# Plasma proteome of adults with obesity nine months after Roux-en-Y gastric bypass compared with before surgery

The same patients gave fasting blood plasma shortly before Roux-en-Y gastric bypass and again nine months afterwards, when weight loss has largely levelled off. The operation creates a small gastric pouch connected directly to the jejunum, which restricts intake and alters gut hormone signalling and glucose control. The pre-surgery sample was taken after two weeks on a low-calorie diet, and the plasma was not depleted of abundant proteins.

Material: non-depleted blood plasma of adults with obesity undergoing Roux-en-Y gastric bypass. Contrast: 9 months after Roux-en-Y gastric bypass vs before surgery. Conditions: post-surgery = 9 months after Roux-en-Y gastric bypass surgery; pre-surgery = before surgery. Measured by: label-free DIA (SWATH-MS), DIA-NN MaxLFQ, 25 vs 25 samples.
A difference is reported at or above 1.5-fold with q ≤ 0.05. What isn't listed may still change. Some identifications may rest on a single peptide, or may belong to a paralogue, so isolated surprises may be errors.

Of 262 proteins compared, 4 were higher and 1 lower in “post-surgery” than in “pre-surgery”.

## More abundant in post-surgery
gene	protein id	name	fold change	replicates agreeing	q
IGFBP2	P18065	Insulin-like growth factor-binding protein 2	3.7x	3/3	0.01
THBS1	P07996	Thrombospondin-1	1.9x	16/19	0.004
SHBG	P04278	Sex hormone-binding globulin	1.7x	23/25	3e-05
PPBP	P02775	Platelet basic protein	1.6x	18/25	0.008

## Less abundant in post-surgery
gene	accession	protein name	fold change	replicates agreeing	q
SAA1	P0DJI8	Serum amyloid A-1 protein	2.2x	16/19	0.0006

IGFBP2 and SHBG are both held down by high insulin levels in the liver, so their rise fits improved insulin sensitivity after weight loss. Serum amyloid A-1, an acute-phase protein made by the liver, falls, in line with reduced low-grade inflammation. Thrombospondin-1 and platelet basic protein are stored in platelet alpha-granules and can be released during blood collection and handling, so their rise may partly reflect platelet activity or sample processing.